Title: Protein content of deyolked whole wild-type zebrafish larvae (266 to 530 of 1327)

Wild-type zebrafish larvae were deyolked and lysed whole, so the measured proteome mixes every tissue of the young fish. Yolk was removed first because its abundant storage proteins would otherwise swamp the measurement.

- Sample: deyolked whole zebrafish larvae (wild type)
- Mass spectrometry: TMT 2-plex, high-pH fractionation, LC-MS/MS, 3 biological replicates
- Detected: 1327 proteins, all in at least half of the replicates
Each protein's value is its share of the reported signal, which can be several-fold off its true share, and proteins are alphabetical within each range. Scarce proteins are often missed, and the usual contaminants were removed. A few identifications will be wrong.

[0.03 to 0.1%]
Alanyl-tRNA synthetase (aars) [Q1LVL2]; ATP-binding cassette, sub-family E (OABP), member 1 (abce1) [Q6TNW3]; Acetyl-CoA acyltransferase 2 (acaa2) [B0S5C5]; Actin-like 6A (actl6a) [F1R473]; Actinin, alpha 4 (actn4) [Q7SYE2]; AHNAK nucleoprotein (ahnak) [F1QZ50]; Adenylate kinase isoenzyme 1 (ak1) [Q68EH2]; Delta-1-pyrroline-5-carboxylate synthase (aldh18a1) [A4IGC8]; Aldehyde dehydrogenase 2 family member, tandem duplicate 2 (aldh2.2) [F1QZU7]; Aldehyde dehydrogenase 6 family, member A1 (aldh6a1) [Q6DHT4]; Aldehyde dehydrogenase 7 family, member A1 (aldh7a1) [F1QR17]; 4-trimethylaminobutyraldehyde dehydrogenase A (aldh9a1a) [Q7ZVB2]; Fructose-bisphosphate aldolase B (aldob) [Q8JH71]; Fructose-bisphosphate aldolase C-B (aldocb) [Q8JH70]; Annexin (anxa11a) [Q7T391]; Annexin (anxa11b) [F8W2N0]; Annexin (anxa4) [Q804G7]; Annexin (anxa5b) [Q6P0V8]; AP-2 complex subunit alpha (ap2a1) [X1WD71]; AP complex subunit beta (ap2b1) [Q6NYJ9].
AP-2 complex subunit mu-B (ap2m1b/ap2m1a) [Q7ZW98]; Apolipoprotein Ea (apoea) [Q503V2]; Coatomer subunit delta (arcn1b) [Q7ZU89]; Sodium/potassium-transporting ATPase subunit alpha (atp1a1a.4) [B8JKS7]; Sodium/potassium-transporting ATPase subunit alpha (atp1a2a) [A0A2R8Q8K8]; Sodium/potassium-transporting ATPase subunit beta (atp1b3b) [Q9DGI4]; ATP synthase, H+-transporting, mitochondrial F0 complex, subunit g (atp5l) [Q6P6E0]; ATPase H+-transporting V1 subunit Aa (atp6v1aa) [E7FCD8]; Barrier-to-autointegration factor (banf1) [Q6P026]; Transcription factor BTF3 (btf3) [Q08C78]; Carbamoyl-phosphate synthetase 2, aspartate transcarbamylase, and dihydroorotase (cad) [U3JAV8]; Calr protein (calr) [Q6PE26]; Capping actin protein of muscle Z-line subunit alpha 1b (capza1b) [Q6ZM50]; Caveolae-associated protein 4a (cavin4a) [A1L260]; Cofilin 1 (cfl1) [Q6TH32]; Cfl1 protein (cfl1l) [Q7ZWD8]; Chromodomain helicase DNA-binding protein 4a (chd4a) [F1RBT2]; Brain-subtype creatine kinase (ckbb) [Q8AY63]; Collagen type XVIII alpha 1 chain a (col18a1) [B0S8G5]; Collagen type II, alpha 1 (col2a1a) [Q2LDA1].
Coatomer subunit alpha (copa) [F1QDQ1]; Cox5aa protein (cox5aa) [Q4VBU7]; Cytochrome c oxidase subunit (cox6b2) [Q7SXM1]; Cytochrome c oxidase subunit 6C (cox6c) [Q6ZM23]; Crystallin, beta A1b (cryba1b) [Q6DGY4]; Crystallin, gamma M2d1 (crygm2d1) [B0S6M3]; Crygmx protein (crygmx) [Q5XTN0]; Citrate synthase, mitochondrial (cs) [Q7ZVY5]; C-terminal-binding protein 1 (ctbp1) [A0A2R8QPP7]; Aspartyl-tRNA synthetase (dars) [F1R246]; DEAD (Asp-Glu-Ala-Asp) box polypeptide 39Ab (ddx39ab) [Q803W0]; DEAH (Asp-Glu-Ala-His) box helicase 15 (dhx15) [E7F3I8]; Dihydrolipoyl dehydrogenase (dldh) [Q6TNU6]; Dihydropyrimidinase-like 2b (dpysl2b) [A8DZ95]; Dihydropyrimidinase-related protein 3 (dpysl3) [Q52PJ5]; Dynein, cytoplasmic 1, heavy chain 1 (dync1h1) [A0A0G2L009]; Dynein light chain (dynll1) [Q6PBH4]; Enoyl CoA hydratase 1, peroxisomal (ech1) [F1Q8H6]; Eukaryotic translation elongation factor 1 delta a (guanine nucleotide exchange protein) (eef1da) [A0A0R4IA30]; Eukaryotic translation initiation factor 2, subunit 1 alpha (eif2s1b) [Q9I9E9].
Eukaryotic translation initiation factor 3 subunit C (eif3c) [Q6PFQ2]; Eukaryotic translation initiation factor 3 subunit E-A (eif3ea/eif3eb) [Q6DRI1]; Eukaryotic translation initiation factor 5A-1 (eif5a) [Q6NX89]; ELAV-like protein 4 (elavl4) [A0A0R4IEW8]; Enolase 1a, (alpha) (eno1a) [A0A2R8Q1X2]; Uncharacterized protein (flna) [A0A2R8Q720]; Flotillin 1 (flot1b) [Q6TH07]; Clathrin light chain (FP102272.1) [E7F1Q8]; Fascin (fscn1a) [F1QET7]; Far upstream element (FUSE)-binding protein 1 (fubp1) [Q6P2A9]; Glyceraldehyde-3-phosphate dehydrogenase 2 (gapdh-2) [Q5MJ86]; Rab GDP dissociation inhibitor (gdi2) [Q6TNT9]; Guanine nucleotide-binding protein (G protein), alpha-activating activity polypeptide O, a (gnao1a) [F8W442]; Aspartate aminotransferase (got2b) [F1QCD4]; Glycoprotein M6Aa (gpm6aa) [Q8UUT4]; Glycoprotein M6Ab (gpm6ab) [Q6DI17]; Glutathione S-transferase pi (gstp1) [Q9DDU5]; Glycogenin 1 (gyg1a) [Q6NV37]; H1 histone family, member 0 (h1f0) [Q6NYV3]; Histone H2A.V (h2az2a) [Q71PD7].
Hapln1a protein (hapln1a) [B3DIH3]; Hemoglobin alpha embryonic-3 (hbae3) [Q7ZYZ4]; Hemoglobin beta embryonic-3 (hbbe3) [Q5BLF6]; High density lipoprotein-binding protein a (hdlbp) [F1R9Y8]; Hexokinase 1 (hk1) [Q6NX09]; Histocompatibility (minor) 13 (hm13) [Q6IQA7]; High mobility group box 1b (hmgb1b) [X1WFI9]; Non-histone chromosomal protein HMG-like (hmgn1b) [A0A0R4IBX9]; High mobility group nucleosomal-binding domain 2 (hmgn2) [Q3B732]; Heterogeneous nuclear ribonucleoprotein A0b (hnrnpa0b) [F1QTL9]; Heterogeneous nuclear ribonucleoprotein A0,-like (hnrnpa0l) [Q7ZU48]; Heterogeneous nuclear ribonucleoprotein A1b (hnrnpa1) [F1QFV2]; Heterogeneous nuclear ribonucleoprotein H1,-like (hnrnph1l) [F1QFJ8]; Heterogeneous nuclear ribonucleoprotein K (hnrnpk) [A0A2R8Q139]; Heterogeneous nuclear ribonucleoprotein L2 (hnrnpl2) [A8KC22]; Heterogeneous nuclear ribonucleoprotein R (hnrnpr) [A0A0R4ITI5]; Heterogeneous nuclear ribonucleoprotein D-like (hnrpdl) [Q7SXN2]; Heterogeneous nuclear ribonucleoprotein K,-like (hnrpkl) [B8JLJ8]; Hydroxysteroid dehydrogenase-like protein 2 (hsdl2) [Q6P5L8]; Heat shock protein 1 (hspb1) [A4VAK4].
Heat shock 10 protein 1 (hspe1) [F6NVJ1]; Isoleucyl-tRNA synthetase (iars) [F1QSY7]; Interleukin enhancer-binding factor 2 homolog (ilf2) [Q6NZ06]; MICOS complex subunit MIC60 (immt) [Q6PFS4]; Internexin neuronal intermediate filament protein, alpha b (inab) [F1Q8F1]; Lysine--tRNA ligase (kars) [A0A0R4IC11]; KH-type-splicing regulatory protein (khsrp) [F1QXP8]; Kelch-like protein 31 (klhl31) [Q6Q7X9]; Kelch-like protein 41b (klhl41b) [F1QEG2]; Laminin subunit gamma-1 (lamc1) [Q1LVF0]; Leucyl-tRNA synthetase a (larsa) [E7F9F1]; Lamin B receptor (lbr) [Q5RJ97]; LIM domain-binding 3a (ldb3a) [A0A2R8Q829]; L-lactate dehydrogenase A chain (ldha) [Q9PVK5]; 6.8 kDa mitochondrial proteolipid-like (LOC557217) [B3DFK4]; Vimentin-related 1 (LOC572200) [F1RA03]; Myristoylated alanine-rich protein kinase C substrate b (marcksb) [F6NXD5]; MARCKS-related protein 1-A (marcksl1a) [Q6PD99]; Matrilin 1 (matn1) [A5WWJ4]; DNA helicase (mcm5) [F1QK71].
Myosin light chain alkali, smooth-muscle isoform (MLC3SM) [Q6TNS5]; Cytochrome c oxidase subunit 2 (mt-co2) [Q9MIY7]; NADH-ubiquinone oxidoreductase chain 2 (mt-nd2) [Q9MIY9]; Myosin, heavy chain 10, non-muscle (myh10) [I3ISA3]; Myosin, heavy chain 7B, cardiac muscle, beta b (myh7bb) [E9QF07]; Myosin, heavy chain b (myhb) [F1QVX3]; Asparaginyl-tRNA synthetase (nars) [B8A5D3]; NCAM (ncam1a) [B3DH85]; NADH dehydrogenase [ubiquinone] 1 alpha subcomplex subunit 10, mitochondrial (ndufa10) [F1RDV2]; NADH dehydrogenase [ubiquinone] 1 alpha subcomplex subunit 2 (ndufa2) [Q4VBI5]; Cytochrome c oxidase subunit NDUFA4 (ndufa4) [Q6PBH5]; NADH:ubiquinone oxidoreductase subunit A9a (ndufa9) [F6NP87]; NADH dehydrogenase (Ubiquinone) Fe-S protein 8, (NADH-coenzyme Q reductase) (ndufs8a) [Q6P0T0]; NHP2 non-histone chromosome protein 2-like 1 (S. cerevisiae) (nhp2l1b) [Q7ZV23]; Nucleolar protein 56 (nop56) [Q6DRE5]; Nucleophosmin 1a (npm1a) [E7FCU0]; Oxoglutarate (alpha-ketoglutarate) dehydrogenase a (lipoamide) (ogdha) [F1Q5B8]; Novel protein similar to human proliferation-associated 2G4 protein (PA2G4) (pa2g4a) [Q8AW82]; Proliferation-associated 2G4, b (pa2g4b) [Q6PHD8]; Phosphoribosylaminoimidazole carboxylase, phosphoribosylaminoimidazole succinocarboxamide synthetase (paics) [Q7ZUN6].
PDZ and LIM domain protein 7 (pdlim7) [Q6P7E4]; DEAD (Asp-Glu-Ala-Asp) box helicase 3b (pl10) [F1RCB2]; Peptidylprolyl isomerase D (ppid) [Q6IQL7]; Peroxiredoxin 3 (prdx3) [A8E7G6]; Protein arginine methyltransferase 1 (prmt1) [F1R3J9]; Proteasome subunit alpha type (psma6a) [Q7SXN6]; Proteasome subunit alpha type (psma8) [Q6P0I2]; Proteasome subunit beta type (psmb5) [B0R028]; Proteasome subunit beta type (psmb6) [F1RCM3]; Proteasome (Prosome, macropain) 26S subunit, ATPase 2 (psmc2) [Q7T3B1]; Proteasome 26S subunit, ATPase 3 (psmc3) [A0A0R4ILA8]; Novel protein (Zgc:63709) (psmc4) [B0R1D0]; Proteasome (Prosome, macropain) 26S subunit, ATPase, 5 (psmc5) [Q6AZC1]; 26S protease regulatory subunit S10B (psmc6) [Q6DRD2]; 26S proteasome non-ATPase regulatory subunit 1 (psmd1) [F1QK93]; 26S proteasome non-ATPase regulatory subunit 11A (psmd11a) [F6P3G4]; Proteasome 26S subunit, non-ATPase 6 (psmd6) [F1QZA5]; Proteasome 26S subunit, non-ATPase 8 (psmd8) [Q6IQH4]; Prothymosin alpha-B (ptmab) [A5PLC8]; Alpha-1,4 glucan phosphorylase (pygb) [A4IG19].
Alpha-1,4 glucan phosphorylase (pygmb) [E7EXT3]; RAB11B, member RAS oncogene family, b (rab11bb) [Q6DGU2]; RAB2A, member RAS oncogene family (rab2a) [Q803J3]; Rac family small GTPase 1a (rac1) [Q7ZSZ9]; Histone-binding protein RBBP4 (rbbp4) [Q6P3H7]; RNA-binding protein 4.1 (rbm4.1) [Q6IQ97]; RNA-binding motif protein 4.2 (rbm4.2) [F1Q7F8]; Rho-related GTP-binding protein RhoA-C (rhoac/rhoaa/rhoab/…) [Q7T2E8]; Large ribosomal subunit protein uL16 (rpl10) [Q7ZV96]; Ribosomal protein L18 (rpl18) [Q6DGL0]; Ribosomal protein L22 (rpl22) [F1QG80]; ATPase H+ transporting V0 subunit e1 (rpl26) [Q7SXA1]; Large ribosomal subunit protein eL27 (rpl27) [Q7ZV82]; Ribosomal protein L30 (rpl30) [Q7ZUG6]; Ribosomal protein L31 (rpl31) [Q24JV3]; Large ribosomal subunit protein uL29 (rpl35) [Q8JHJ1]; Ribosomal protein L35a (rpl35a) [Q6DGM0]; Large ribosomal subunit protein eL36 (rpl36) [Q6Q415]; Ribosomal protein L38 (rpl38) [Q6DGL9]; Ribosomal protein L9 (rpl9) [Q5BKV9].
Ribosomal protein S10 (rps10) [Q7T1J9]; Ribosomal protein S14 (rps14) [Q6PBW3]; Small ribosomal subunit protein eS21 (rps21) [Q7ZUG5]; 40S ribosomal protein S26 (rps26l) [Q6P6E2]; Ribosomal protein S27a (rps27a) [Q7SXA3]; Small ribosomal subunit protein eS28 (rps28) [Q6PBK3]; Small ribosomal subunit protein eS7 (rps7) [P62084]; Reticulon (rtn3) [Q7ZUD6]; Ryanodine receptor 3 (ryr3) [Q5RGQ4]; Serine--tRNA ligase, cytoplasmic (sars1) [Q6DRC0]; Succinate dehydrogenase [ubiquinone] flavoprotein subunit, mitochondrial (sdha) [Q7ZVF3]; Protein transport protein Sec61 subunit beta (sec61b) [Q6DGH3]; Septin 2 (sept2) [F1QQN9]; SET nuclear proto-oncogene b (setb) [F1R3I6]; Complement component 1, q subcomponent-binding protein (si:ch1073-329n19.2) [F1R3F7]; ATP synthase peripheral stalk subunit F6, mitochondrial (si:ch211-140m22.7) [E7F2K4]; Prothymosin alpha (si:ch211-222l21.1) [E7F290]; Chromosomal protein D1 (si:ch211-288g17.3) [A3KPI6]; Collagen, type XXVIII, alpha 2a (si:dkey-211m23.2) [F1QAB3]; Calcium-transporting ATPase (si:dkey-28b4.8) [F1Q7N8].
Si:dkey-56m19.5 (si:dkey-56m19.5) [A0A140LG11]; Solute carrier family 25 (mitochondrial carrier (slc25a11) [F1R319]; Brahma protein-like protein 1 (smarca4) [Q7ZSY3]; SWI/SNF-related, matrix-associated, actin-dependent regulator of chromatin, subfamily a, member 5 (smarca5) [B8A552]; Structural maintenance of chromosomes protein (smc1al) [Q6DRM9]; Structural maintenance of chromosomes protein (smc3) [Q1LVV8]; SET and MYND domain-containing 1a (smyd1a) [F1QDG9]; Synaptosomal-associated protein 25-A (snap25a) [Q5TZ66]; Staphylococcal nuclease domain-containing protein 1 (snd1) [Q7ZT42]; Small nuclear ribonucleoprotein polypeptide A (snrpa) [Q6P2T1]; Small nuclear ribonucleoprotein polypeptide A (snrpa1) [F1R300]; Small nuclear ribonucleoprotein Sm D2 (snrpd2) [Q567V5]; Spectrin beta chain (sptb) [F1QQE5]; Sorcin (sri) [F1R4I7]; Serine/arginine-rich splicing factor 1A (srsf1a) [Q7SXP4]; Serine/arginine-rich-splicing factor 3b (srsf3b) [A5WWG4]; Serine/arginine-rich-splicing factor 6a (srsf6a) [F1QNA5]; Serine/arginine-rich-splicing factor 9 (srsf9) [F1QVC6]; Signal sequence receptor, alpha (ssr1) [A0A0R4IRS8]; Signal sequence receptor, delta (ssr4) [E9QHX8].
Protein SSUH2 homolog (ssuh2) [Q08C76]; Double-stranded RNA-binding protein Staufen homolog 2 (stau2) [Q7ZW47]; STT3A, subunit of the oligosaccharyltransferase complex (catalytic) (stt3a) [A0A0R4IR75]; Syntaxin-binding protein 1a (stxbp1a) [A0A0R4IQM9]; SUB1 homolog, transcriptional regulator a (sub1a) [Q504B1]; Succinate--CoA ligase (sucla2) [Q6PBI0]; FACT complex large subunit (supt16h) [A5A4L9]; TAR DNA-binding protein (tardbp) [Q802C7]; Serotransferrin (tfa) [B8JL43]; Talin 1 (tln1) [Q5U7N6]; Trimeric intracellular cation channel type A (tmem38a) [Q6P2T0]; Sk-tropomodulin (tmod4) [Q9PUQ6]; Tenascin C (tnc) [F1QYE2]; Troponin 1 (tnni1al) [Q6IQ92]; Troponin I type 2b (skeletal, fast), tandem duplicate 2 (tnni2b.2) [Q6DHP2]; Troponin T2d, cardiac (tnnt2d) [F1QBR1]; Tenascin N (tnw) [B0S6K5]; DNA topoisomerase 2 (top2b) [Q1LUT2]; Triosephosphate isomerase B (tpi1b) [Q90XG0]; Tpm1 protein (tpm1) [Q7ZVK9].
Tropomyosin 4a (tpm4a) [Q1LXM1]; Tubulin beta chain (tubb2b) [A0A0R4IPH2]; Ubiquitin-like modifier-activating enzyme 1 (uba1) [F1RCA1]; Ubiquitin carboxyl-terminal hydrolase (uchl5) [Q6NWL6]; Ubiquinol-cytochrome c reductase, complex III subunit X (uqcr10) [A0A0G2L2Q2]; Ubiquinol-cytochrome c reductase core protein 1 (uqcrc1) [Q6NSN3]; Ubiquinol-cytochrome c reductase core protein 2b (uqcrc2b) [Q6IQ59]; Cytochrome b-c1 complex subunit Rieske, mitochondrial (uqcrfs1) [A7MCR1]; Ubiquinol-cytochrome c reductase, complex III subunit VII (uqcrq) [F1QEJ5]; Synaptic vesicle membrane protein VAT-1 homolog (vat1) [Q8JFV8]; Vimentin (vim) [F1QAM8]; Visinin-like 1b (vsnl1a) [Q5TZ35]; Vitellogenin 6 (vtg6) [A0A2R8QKR3]; Tubulin beta chain (wu:fj41e11) [F1R4K1]; Y-box-binding protein 1 (ybx1) [B5DE31]; 14-3-3 protein beta/alpha-A (ywhaba) [Q5PRD0]; Tyrosine 3-monooxygenase/tryptophan 5-monooxygenase activation protein, beta polypeptide-like (ywhabl) [Q6P102]; Tyrosine 3-monooxygenase/tryptophan 5-monooxygenase activation protein, epsilon polypeptide 1 (ywhae1) [Q7ZW20]; Tyrosine 3-monooxygenase/tryptophan 5-monooxygenase activation protein, zeta polypeptide (ywhaz) [B8JLJ3]; Immunoglobulin-like and fibronectin type III domain-containing 1, tandem duplicate 1 (zgc:113358) [Q58EB2].
TAF15 RNA polymerase II, TATA box-binding protein (TBP)-associated factor (zgc:158363) [A1A5X7]; 60S ribosomal protein L37a (zgc:171772) [A7YY10]; Notochord granular surface (zgc:194470) [B3DI58]; Serine/threonine-protein phosphatase (zgc:56064) [Q567Y8]; Heterogeneous nuclear ribonucleoprotein A1a (zgc:66127) [E7FAQ8].